Proteome of a human recurrent glioblastoma biopsy at the first surgery of an intratumoral immunotherapy trial (rows 1–375 of 2253)

Biopsy cores were taken from a recurrent glioblastoma during the first of a series of surgeries in a clinical trial. In that trial, CAN-3110, an oncolytic herpes simplex virus engineered to replicate in tumour cells, was injected repeatedly into the tumour. Whole-tissue lysates were digested and measured by isobaric-tag (TMT) mass spectrometry.

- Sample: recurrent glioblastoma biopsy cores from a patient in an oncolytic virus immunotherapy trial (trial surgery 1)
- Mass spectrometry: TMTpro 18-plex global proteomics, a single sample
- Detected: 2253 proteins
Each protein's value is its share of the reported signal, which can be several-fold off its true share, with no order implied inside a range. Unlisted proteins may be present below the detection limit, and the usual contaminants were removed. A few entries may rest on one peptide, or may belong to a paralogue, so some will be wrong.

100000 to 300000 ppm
- GFAP (Glial fibrillary acidic protein)
- MBP (Myelin basic protein)

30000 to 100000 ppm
- ALB (Albumin)
- HBA1 (Hemoglobin subunit alpha)
- HBB (Hemoglobin subunit beta)

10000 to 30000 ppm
- CNP (2',3'-cyclic-nucleotide 3'-phosphodiesterase)
- GAPDH (Glyceraldehyde-3-phosphate dehydrogenase)
- NEFL (Neurofilament light polypeptide)
- NEFM (Neurofilament medium polypeptide)
- PLP1 (Myelin proteolipid protein)
- VIM (Vimentin)

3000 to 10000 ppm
- ANXA1 (Annexin A1)
- APOA1 (Apolipoprotein A-I)
- CKB (Creatine kinase B-type)
- CRYAB (Alpha-crystallin B chain)
- DPYSL2 (Dihydropyrimidinase-related protein 2)
- ENO1 (Alpha-enolase)
- FGA (Fibrinogen alpha chain)
- FGB (Fibrinogen beta chain)
- FTH1 (Ferritin heavy chain)
- GSN (Gelsolin)
- HBD (Hemoglobin subunit delta)
- INA (Alpha-internexin)
- MAG (Myelin-associated glycoprotein)
- MAP1B (Microtubule-associated protein 1B)
- PEBP1 (Phosphatidylethanolamine-binding protein 1)
- PKM (Pyruvate kinase PKM)
- PLEC (Plectin)
- PPIA (Peptidyl-prolyl cis-trans isomerase A)
- SOD1 (Superoxide dismutase [Cu-Zn])
- SPTAN1 (Spectrin alpha chain, non-erythrocytic 1)
- SPTBN1 (Spectrin beta chain, non-erythrocytic 1)
- TF (Serotransferrin)
- TPPP (Tubulin polymerization-promoting protein)

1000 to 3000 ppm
- AHNAK (Neuroblast differentiation-associated protein AHNAK)
- AK1 (Adenylate kinase isoenzyme 1)
- ALDOA (Fructose-bisphosphate aldolase A)
- ALDOC (Fructose-bisphosphate aldolase C)
- ANXA5 (Annexin A5)
- ANXA6 (Annexin A6)
- ATP1B1 (Sodium/potassium-transporting ATPase subunit beta-1)
- ATP5F1A (ATP synthase F(1) complex subunit alpha, mitochondrial)
- ATP5F1B (ATP synthase F(1) complex subunit beta, mitochondrial)
- BASP1 (Brain acid soluble protein 1)
- BCAS1 (Breast carcinoma-amplified sequence 1)
- CA1 (Carbonic anhydrase 1)
- CA2 (Carbonic anhydrase 2)
- CBR1 (Carbonyl reductase [NADPH] 1)
- CD9 (CD9 antigen)
- CFL1 (Cofilin-1)
- CLTC (Clathrin heavy chain 1)
- COL1A1 (Collagen alpha-1(I) chain)
- CSRP1 (Cysteine and glycine-rich protein 1)
- DYNC1H1 (Cytoplasmic dynein 1 heavy chain 1)
- EPB41L2 (Band 4.1-like protein 2)
- FGG (Fibrinogen gamma chain)
- FLNA (Filamin-A)
- FTL (Ferritin light chain)
- GLUL (Glutamine synthetase)
- H4C1 (Histone H4)
- HMGN2 (Non-histone chromosomal protein HMG-17)
- HSPA2 (Heat shock-related 70 kDa protein 2)
- HSPA8 (Heat shock cognate 71 kDa protein)
- HSPB1 (Heat shock protein beta-1)
- HSPD1 (60 kDa heat shock protein, mitochondrial)
- HSPE1 (10 kDa heat shock protein, mitochondrial)
- IGHG2 (Immunoglobulin heavy constant gamma 2)
- LAP3 (Cytosol aminopeptidase)
- LGALS1 (Galectin-1)
- LMNA (Prelamin-A/C)
- MAP1A (Microtubule-associated protein 1A)
- MAPT (Microtubule-associated protein tau)
- MARCKS (Myristoylated alanine-rich C-kinase substrate)
- MDH1 (Malate dehydrogenase, cytoplasmic)
- MDH2 (Malate dehydrogenase, mitochondrial)
- MIF (Macrophage migration inhibitory factor)
- MOG (Myelin-oligodendrocyte glycoprotein)
- MSN (Moesin)
- MYH9 (Myosin-9)
- NEFH (Neurofilament heavy polypeptide)
- PARK7 (Parkinson disease protein 7)
- PFN1 (Profilin-1)
- PGK1 (Phosphoglycerate kinase 1)
- PHGDH (D-3-phosphoglycerate dehydrogenase)
- PRDX1 (Peroxiredoxin-1)
- PRDX2 (Peroxiredoxin-2)
- S100B (Protein S100-B)
- SEPTIN7 (Septin-7)
- SERPINA1 (Alpha-1-antitrypsin)
- SIRT2 (NAD-dependent protein deacetylase sirtuin-2)
- SOD2 (Superoxide dismutase [Mn], mitochondrial)
- STMN1 (Stathmin)
- TALDO1 (Transaldolase)
- TKT (Transketolase)
- TLN1 (Talin-1)
- TPI1 (Triosephosphate isomerase)
- TPPP3 (Tubulin polymerization-promoting protein family member 3)
- UCHL1 (Ubiquitin carboxyl-terminal hydrolase isozyme L1)
- YWHAZ (14-3-3 protein zeta/delta)

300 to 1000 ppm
- A2M (Alpha-2-macroglobulin)
- ACO2 (Aconitate hydratase, mitochondrial)
- ACOT7 (Cytosolic acyl coenzyme A thioester hydrolase)
- ACTN4 (Alpha-actinin-4)
- ADD1 (Alpha-adducin)
- AHSG (Alpha-2-HS-glycoprotein)
- AKAP12 (A-kinase anchor protein 12)
- AKR1B1 (Aldo-keto reductase family 1 member B1)
- ALDH7A1 (Alpha-aminoadipic semialdehyde dehydrogenase)
- ALDH9A1 (4-trimethylaminobutyraldehyde dehydrogenase)
- ANK1 (Ankyrin-1)
- ANK2 (Ankyrin-2)
- ANXA2 (Annexin A2)
- APOA4 (Apolipoprotein A-IV)
- APOD (Apolipoprotein D)
- APOE (Apolipoprotein E)
- AQP4 (Aquaporin-4)
- ATP1A1 (Sodium/potassium-transporting ATPase subunit alpha-1)
- ATP1A2 (Sodium/potassium-transporting ATPase subunit alpha-2)
- ATP1A3 (Sodium/potassium-transporting ATPase subunit alpha-3)
- ATP5PO (ATP synthase peripheral stalk subunit OSCP, mitochondrial)
- BCAP31 (B-cell receptor-associated protein 31)
- BIN1 (Myc box-dependent-interacting protein 1)
- BLVRB (Flavin reductase (NADPH))
- C1QBP (Complement component 1 Q subcomponent-binding protein, mitochondrial)
- C3 (Complement C3)
- CAMK2A (Calcium/calmodulin-dependent protein kinase type II subunit alpha)
- CAP1 (Adenylyl cyclase-associated protein 1)
- CAPG (Macrophage-capping protein)
- CAT (Catalase)
- CCT2 (T-complex protein 1 subunit beta)
- CCT3 (T-complex protein 1 subunit gamma)
- CCT7 (T-complex protein 1 subunit eta)
- CD44 (CD44 antigen)
- CD47 (Leukocyte surface antigen CD47)
- CDC42 (Cell division control protein 42 homolog)
- CLU (Clusterin)
- CNDP2 (Cytosolic non-specific dipeptidase)
- CNTN1 (Contactin-1)
- COL1A2 (Collagen alpha-2(I) chain)
- COTL1 (Coactosin-like protein)
- CP (Ceruloplasmin)
- CRMP1 (Dihydropyrimidinase-related protein 1)
- CS (Citrate synthase, mitochondrial)
- CSTB (Cystatin-B)
- CTSD (Cathepsin D)
- CYCS (Cytochrome c)
- DCTN2 (Dynactin subunit 2)
- DDAH1 (N(G),N(G)-dimethylarginine dimethylaminohydrolase 1)
- DPYSL3 (Dihydropyrimidinase-related protein 3)
- DPYSL5 (Dihydropyrimidinase-related protein 5)
- DSTN (Destrin)
- ENO2 (Gamma-enolase)
- ENPP6 (Glycerophosphocholine cholinephosphodiesterase ENPP6)
- EPB41L3 (Band 4.1-like protein 3)
- ERMN (Ermin)
- EZR (Ezrin)
- FABP5 (Fatty acid-binding protein 5)
- FLNC (Filamin-C)
- FN1 (Fibronectin)
- FSCN1 (Fascin)
- GAP43 (Neuromodulin)
- GDI1 (Rab GDP dissociation inhibitor alpha)
- GLIPR2 (Golgi-associated plant pathogenesis-related protein 1)
- GLUD1 (Glutamate dehydrogenase 1, mitochondrial)
- GOT1 (Aspartate aminotransferase, cytoplasmic)
- GPI (Glucose-6-phosphate isomerase)
- GSTP1 (Glutathione S-transferase P)
- H1-0 (Histone H1.0)
- H1-4 (Histone H1.4)
- HADHA (Trifunctional enzyme subunit alpha, mitochondrial)
- HADHB (Trifunctional enzyme subunit beta, mitochondrial)
- HINT1 (Adenosine 5'-monophosphoramidase HINT1)
- HK1 (Hexokinase-1)
- HNRNPA2B1 (Heterogeneous nuclear ribonucleoproteins A2/B1)
- HNRNPU (Heterogeneous nuclear ribonucleoprotein U)
- HP1BP3 (Heterochromatin protein 1-binding protein 3)
- HPX (Hemopexin)
- HSP90AA1 (Heat shock protein HSP 90-alpha)
- HSP90B1 (Endoplasmin)
- HSPA12A (Heat shock 70 kDa protein 12A)
- HSPA1A (Heat shock 70 kDa protein 1A)
- HSPA4 (Heat shock 70 kDa protein 4)
- HSPA5 (Endoplasmic reticulum chaperone BiP)
- HSPA9 (Stress-70 protein, mitochondrial)
- IDH2 (Isocitrate dehydrogenase [NADP], mitochondrial)
- IGHA1 (Immunoglobulin heavy constant alpha 1)
- IGSF8 (Immunoglobulin superfamily member 8)
- IMMT (MICOS complex subunit MIC60)
- ITIH2 (Inter-alpha-trypsin inhibitor heavy chain H2)
- KIF15 (Kinesin-like protein KIF15)
- KNG1 (Kininogen-1)
- LANCL1 (Glutathione S-transferase LANCL1)
- LASP1 (LIM and SH3 domain protein 1)
- LDHA (L-lactate dehydrogenase A chain)
- LDHB (L-lactate dehydrogenase B chain)
- LGALS3 (Galectin-3)
- LSAMP (Limbic system-associated membrane protein)
- LTF (Lactotransferrin)
- MAOB (Amine oxidase [flavin-containing] B)
- MAP4 (Microtubule-associated protein 4)
- MARCKSL1 (MARCKS-related protein)
- MOBP (Myelin-associated oligodendrocyte basic protein)
- MVP (Major vault protein)
- NARS1 (Asparagine--tRNA ligase, cytoplasmic)
- NCAM1 (Neural cell adhesion molecule 1)
- NCL (Nucleolin)
- NFASC (Neurofascin)
- NHERF1 (Na(+)/H(+) exchange regulatory cofactor NHE-RF1)
- NSF (Vesicle-fusing ATPase)
- P4HB (Protein disulfide-isomerase)
- PACSIN1 (Protein kinase C and casein kinase substrate in neurons protein 1)
- PAFAH1B2 (Platelet-activating factor acetylhydrolase IB subunit alpha2)
- PALM (Paralemmin-1)
- PCMT1 (Protein-L-isoaspartate(D-aspartate) O-methyltransferase)
- PDIA3 (Protein disulfide-isomerase A3)
- PDIA6 (Protein disulfide-isomerase A6)
- PFN2 (Profilin-2)
- PHB1 (Prohibitin 1)
- PHB2 (Prohibitin-2)
- PLIN3 (Perilipin-3)
- PMP2 (Myelin P2 protein)
- PPIB (Peptidyl-prolyl cis-trans isomerase B)
- PPP1R14A (Protein phosphatase 1 regulatory subunit 14A)
- PRDX5 (Peroxiredoxin-5, mitochondrial)
- PRDX6 (Peroxiredoxin-6)
- PSAT1 (Phosphoserine aminotransferase)
- PYGB (Glycogen phosphorylase, brain form)
- QDPR (Dihydropteridine reductase)
- RDX (Radixin)
- RNH1 (Ribonuclease inhibitor)
- RRBP1 (Ribosome-binding protein 1)
- RTN1 (Reticulon-1)
- RTN4 (Reticulon-4)
- RUFY3 (Protein RUFY3)
- S100A11 (Protein S100-A11)
- S100A13 (Protein S100-A13)
- SCRN1 (Secernin-1)
- SEPTIN2 (Septin-2)
- SEPTIN8 (Septin-8)
- SEPTIN9 (Septin-9)
- SERPINA3 (Alpha-1-antichymotrypsin)
- SH3BGRL (Adapter SH3BGRL)
- SH3BGRL3 (SH3 domain-binding glutamic acid-rich-like protein 3)
- SLC1A3 (Excitatory amino acid transporter 1)
- SLC44A1 (Choline transporter-like protein 1)
- SNAP25 (Synaptosomal-associated protein 25)
- SNCA (Alpha-synuclein)
- SNCG (Gamma-synuclein)
- SPTA1 (Spectrin alpha chain, erythrocytic 1)
- SPTB (Spectrin beta chain, erythrocytic)
- SRI (Sorcin)
- STIP1 (Stress-induced-phosphoprotein 1)
- STXBP1 (Syntaxin-binding protein 1)
- SYNM (Synemin)
- TAGLN2 (Transgelin-2)
- THY1 (Thy-1 membrane glycoprotein)
- TNC (Tenascin)
- TUBA4A (Tubulin alpha-4A chain)
- TUBB4A (Tubulin beta-4A chain)
- TUFM (Elongation factor Tu, mitochondrial)
- TXN (Thioredoxin)
- UBA1 (Ubiquitin-like modifier-activating enzyme 1)
- UQCRB (Cytochrome b-c1 complex subunit 7)
- UQCRC1 (Cytochrome b-c1 complex subunit 1, mitochondrial)
- VAT1 (Synaptic vesicle membrane protein VAT-1 homolog)
- VCAN (Versican core protein)
- VCL (Vinculin)
- VCP (Transitional endoplasmic reticulum ATPase)
- VDAC1 (Non-selective voltage-gated ion channel VDAC1)
- VDAC2 (Non-selective voltage-gated ion channel VDAC2)
- VSNL1 (Visinin-like protein 1)
- WDR1 (WD repeat-containing protein 1)
- YWHAB (14-3-3 protein beta/alpha)
- YWHAE (14-3-3 protein epsilon)
- YWHAG (14-3-3 protein gamma)

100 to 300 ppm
- ACAT1 (Acetyl-CoA acetyltransferase, mitochondrial)
- ACTN1 (Alpha-actinin-1)
- ACTR1A (Alpha-centractin)
- ADD3 (Gamma-adducin)
- ADH5 (Alcohol dehydrogenase class-3)
- ALDH2 (Aldehyde dehydrogenase, mitochondrial)
- ALDH4A1 (Delta-1-pyrroline-5-carboxylate dehydrogenase, mitochondrial)
- ALDH6A1 (Methylmalonate-semialdehyde/malonate-semialdehyde dehydrogenase [acylating], mitochondrial)
- AMER2 (APC membrane recruitment protein 2)
- ANXA7 (Annexin A7)
- APOH (Beta-2-glycoprotein 1)
- ATP5F1E (ATP synthase F(1) complex subunit epsilon, mitochondrial)
- ATP5PD (ATP synthase peripheral stalk subunit d, mitochondrial)
- ATP6V1A (V-type proton ATPase catalytic subunit A)
- B2M (Beta-2-microglobulin)
- CADM4 (Cell adhesion molecule 4)
- CANX (Calnexin)
- CAPS (Calcyphosin)
- CAST (Calpastatin)
- CCT4 (T-complex protein 1 subunit delta)
- CCT8 (T-complex protein 1 subunit theta)
- CD59 (CD59 glycoprotein)
- CFL2 (Cofilin-2)
- CLDN11 (Claudin-11)
- CLIC4 (Chloride intracellular channel protein 4)
- CLTA (Clathrin light chain A)
- CNTNAP1 (Contactin-associated protein 1)
- COL6A3 (Collagen alpha-3(VI) chain)
- CTSB (Cathepsin B)
- CTTN (Src substrate cortactin)
- DCTN1 (Dynactin subunit 1)
- DLAT (Dihydrolipoyllysine-residue acetyltransferase component of pyruvate dehydrogenase complex, mitochondrial)
- DLD (Dihydrolipoyl dehydrogenase, mitochondrial)
- DNM1 (Dynamin-1)
- DYNLL2 (Dynein light chain 2, cytoplasmic)
- EEF2 (Elongation factor 2)
- F2 (Prothrombin)
- FHL1 (Four and a half LIM domains protein 1)
- FLNB (Filamin-B)
- GC (Vitamin D-binding protein)
- GDI2 (Rab GDP dissociation inhibitor beta)
- GJA1 (Gap junction alpha-1 protein)
- GMFB (Glia maturation factor beta)
- GNB1 (Guanine nucleotide-binding protein G(I)/G(S)/G(T) subunit beta-1)
- H2AX (Histone H2AX)
- HBG2 (Hemoglobin subunit gamma-2)
- HEPACAM (Hepatic and glial cell adhesion molecule)
- HNRNPC (Heterogeneous nuclear ribonucleoproteins C1/C2)
- HP (Haptoglobin)
- HSP90AB1 (Heat shock protein HSP 90-beta)
- HSPG2 (Basement membrane-specific heparan sulfate proteoglycan core protein)
- ICAM1 (Intercellular adhesion molecule 1)
- IDH3A (Isocitrate dehydrogenase [NAD] subunit alpha, mitochondrial)
- KTN1 (Kinectin)
- LCP1 (Plastin-2)
- MAPK1 (Mitogen-activated protein kinase 1)
- MAPRE2 (Microtubule-associated protein RP/EB family member 2)
- MPO (Myeloperoxidase)
- MT3 (Metallothionein-3)
- NAMPT (Nicotinamide phosphoribosyltransferase)
- NDRG1 (Protein NDRG1)
- NDUFS8 (NADH dehydrogenase [ubiquinone] iron-sulfur protein 8, mitochondrial)
- NNT (NAD(P) transhydrogenase, mitochondrial)
- NPEPPS (Puromycin-sensitive aminopeptidase)
- NPM1 (Nucleophosmin)
- NPTN (Neuroplastin)
- OMG (Oligodendrocyte-myelin glycoprotein)
- PADI2 (Protein-arginine deiminase type-2)
- PCBP1 (Poly(rC)-binding protein 1)
- PCBP2 (Poly(rC)-binding protein 2)
- PDCD6IP (Programmed cell death 6-interacting protein)
- PDIA4 (Protein disulfide-isomerase A4)
- PEA15 (Astrocytic phosphoprotein PEA-15)
- PGAM2 (Phosphoglycerate mutase 2)
- PGD (6-phosphogluconate dehydrogenase, decarboxylating)
- PGLS (6-phosphogluconolactonase)
- PHPT1 (14 kDa phosphohistidine phosphatase)
- PLG (Plasminogen)
- RAP1GDS1 (Rap1 GTPase-GDP dissociation stimulator 1)
- RPL4 (Large ribosomal subunit protein uL4)
- RPL8 (Large ribosomal subunit protein uL2)
- RPN1 (Dolichyl-diphosphooligosaccharide--protein glycosyltransferase subunit 1)
- RPS19 (Small ribosomal subunit protein eS19)
- RPS23 (Small ribosomal subunit protein uS12)
- RPS3A (Small ribosomal subunit protein eS1)
- SEPTIN4 (Septin-4)
- SERPINC1 (Antithrombin-III)
- STX1B (Syntaxin-1B)
- SYN1 (Synapsin-1)
- TAGLN (Transgelin)
- TAGLN3 (Transgelin-3)
- TBCB (Tubulin-folding cofactor B)
- TPM1 (Tropomyosin alpha-1 chain)
- TPM3 (Tropomyosin alpha-3 chain)
- TTR (Transthyretin)
- TUBB4B (Tubulin beta-4B chain)
- USP5 (Ubiquitin carboxyl-terminal hydrolase 5)
- VAPA (Vesicle-associated membrane protein-associated protein A)
- YWHAH (14-3-3 protein eta)
- YWHAQ (14-3-3 protein theta)

Myelin proteins (MBP, PLP1, CNP, MOG, MAG) and neurofilaments (NEFL, NEFM, NEFH) rank high alongside GFAP and vimentin. This indicates that the core contains brain tissue, including white matter infiltrated by or adjacent to tumour, and is not tumour cells alone. Hemoglobin, albumin, fibrinogen and transferrin come from blood within the tissue.